Title: Polar metabolites in wild-type mouse CD4+ T cells activated without polarizing cytokines (HILIC, negative ion mode)

Naive CD4+ T cells from wild-type C57BL/6 mice were activated for three days on plates coated with anti-CD3 and anti-CD28 antibodies, with no added cytokines (Th0 conditions). Polar metabolites were extracted in methanol and measured by hydrophilic interaction liquid chromatography–mass spectrometry in negative ion mode, which favours organic acids, sugar phosphates and nucleotides.

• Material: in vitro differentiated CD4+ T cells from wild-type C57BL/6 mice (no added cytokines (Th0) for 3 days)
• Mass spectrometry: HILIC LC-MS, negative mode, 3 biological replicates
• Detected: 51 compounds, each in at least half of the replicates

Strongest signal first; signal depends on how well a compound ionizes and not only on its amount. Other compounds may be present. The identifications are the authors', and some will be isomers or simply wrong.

1. Lactic acid
2. Malic acid
3. Fumaric acid or Maleic acid
4. Sorbitol
5. Glutamic acid
6. Glutathione
7. Succinic acid
8. Oxalic acid
9. Aspartic acid
10. Citric acid or Isocitric acid
11. Erythronic acid or Threonic acid
12. myo-Inositol
13. AMP
14. ADP
15. 2-Hydroxyglutaric acid
16. Ribitol
17. Pantothenic acid
18. ATP
19. Uridine
20. UMP
21. Malondialdehyde
22. Xanthine
23. UDP
24. Uracil
25. GMP
26. Hydroxybutyric acid or Hydroxyisobutyric acid
27. cis-Aconitic acid
28. UDP-galactose or UDP-glucose
29. Hexose phosphate
30. Glyceric acid
31. Adipic acid or Methylglutaric acid
32. GDP
33. Uric acid
34. 2-Hydroxyvaleric acid or 2-Hydroxyisovaleric acid
35. Adenine
36. CMP
37. CDP
38. 2-Hydroxycaproic acid or 2-Hydroxyisocaproic acid
39. IMP
40. 3-Phosphoglyceric acid
41. Suberic acid
42. N-Acetylglutamic acid
43. Pseudouridine
44. Adenylosuccinic acid
45. 2-Aminobutyric acid
46. Glycerol 3-phosphate
47. Pentose phosphate
48. Hexose bisphosphate
49. Cytidine
50. dTMP
51. Glutathione disulfide

Lactic acid leads the list, in keeping with the high glycolytic flux of activated T cells. Several TCA cycle intermediates (malate, fumarate, succinate, citrate) follow, along with glutamate and glutathione. Signal intensities depend on how well each compound ionizes, so comparisons between different metabolites are only approximate.